**GPCPD1, glycerophosphocholine phosphodiesterase GDE1 homolog (S. cerevisiae) in Sus scrofa**

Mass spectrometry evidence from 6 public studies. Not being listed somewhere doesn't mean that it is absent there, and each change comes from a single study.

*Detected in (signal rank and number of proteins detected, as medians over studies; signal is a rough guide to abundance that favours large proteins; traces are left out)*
  skeletal muscle | #1600 of 3000 (1 study)
  right atrium | #2100 of 5200 (1 study)
  left atrium | #2300 of 5200 (1 study)
  caudate nucleus | #2500 of 5100 (1 study)
  cerebral cortex | #2400 of 4600 (1 study)
  longissimus dorsi muscle | #2800 of 5100 (1 study)
  lung | #3200 of 6100 (1 study)
  left ventricle | #3000 of 5000 (1 study)
  right ventricle | #3200 of 5000 (1 study)
  pancreas | #4200 of 6000 (1 study)

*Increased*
  longissimus dorsi muscle of small-body Lijiang pigs; 6 months vs 0 months old, small-body Lijiang pigs: 2.8× (n=3)

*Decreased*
  skeletal muscle (tibialis cranialis) of 3.5-month-old pigs; Duchenne muscular dystrophy model (DMD exon 52 deletion) vs wild type: 2.6× (n=3)

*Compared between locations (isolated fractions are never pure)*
  heart tissue biopsies of pigs; right atrium vs right ventricle: 3.4× higher (n=3)